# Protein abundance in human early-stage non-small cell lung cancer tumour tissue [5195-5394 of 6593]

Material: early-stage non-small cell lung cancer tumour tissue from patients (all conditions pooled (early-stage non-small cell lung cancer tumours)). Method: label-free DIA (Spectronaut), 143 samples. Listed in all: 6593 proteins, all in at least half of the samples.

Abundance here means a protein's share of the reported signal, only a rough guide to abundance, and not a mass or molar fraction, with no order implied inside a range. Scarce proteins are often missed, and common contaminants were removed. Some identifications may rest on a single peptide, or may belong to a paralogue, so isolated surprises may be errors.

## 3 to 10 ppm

AATF
ABAT
ACE
ADA2
AFAP1L2
ALG11
AMT
AMY1A/AMY1B/AMY1C/…
ANO6
APAF1
ARHGAP9
ARL15
ATAD2
ATG13
B4GALT4
BSPRY
BST1
C19orf12
C1GALT1
CALB1
CAMK1D
CASP8
CD209
CD82
CDC42BPG
CEACAM5
CHD1L
CHST14
CMIP
COG3
COG5
COX7A1
CRABP1
CRELD1
CRNKL1
CRYBG1
CXCL10
CYB561D2
CYTH3
DCTPP1
DDX19B
DHX38
DHX57
DNAJB4
DNTTIP2
DOCK7
EDEM2
EFHD1
EHF
EIF4E2
EIPR1
ELOVL5
ENY2
ESRP2
F8A1
FABP6
FAM234A
FARS2
FBXO2
FCGR2B
FDFT1
FOXA1
FRK
GALNS
GDPD3
GFER
GLDC
GNL2
GOLGA4
GPC4
GRAMD4
GRHL2
GSTA4
GTF3C1
HDAC1
HEATR1
HELZ2
HSD17B2
HSPA14/MSANTD7
HTATSF1
IFT56
IGHV4-4
IGLV2-18
IGLV5-45
IL37
ILKAP
ISCA2
ITPRID2
KDM2A
KIF21A
KRI1
LIG1
LRCH4
MANEAL
MAP4K5
MARCKSL1
MCMBP
MCTP2
MED16
MID1
MMAA
MRM1
MRPL49
MRPS35
MTA1
MTMR1
MVB12A
MYO5C
NAA40
NABP2
NCOR2
NFKBIB
NME4
NME7
NSD2
NT5DC3
OMA1
ORC4
ORC5
PALD1
PANK2
PARD3
PASK
PCM1
PDGFRB
PIR
PITPNM1
PLAAT3
PLEKHA1
POFUT2
POLA1
POLR2G
POLR3D
PPCDC
PRPF39
PRRX1
PTAFR
PTPRF
PUM3
R3HCC1
RBM4B
RFC5
RGCC
RGS10
RGS14
RNF2
RPS4Y1
RPUSD2
RSL24D1
RTF1
S100A14
SDK1
SFTPD
SFXN2
SH3D19
SIGLEC1
SIL1
SKA1
SLC25A19
SLC39A10
SMC4
SMPD1
SMYD5
SNX30
SPAG7
SPARCL1
SPATA20
SRP19
SRSF6
STRIP1
SYTL2
TAB2
TBCE
TFB1M
THADA
THBS3
THUMPD3
TLN2
TMEM119
TPRKB
TRIM32
TRIP11
TRPM4
TSPY1/TSPY10/TSPY2/…
TTC39C
TTI1
TUBG1
TXLNG
UBE2L3
UBTF
USP48
VASN
VEZF1
VWA8
WDR70
WIPF1
XPO5
XPR1
ZNF385A
ZNF638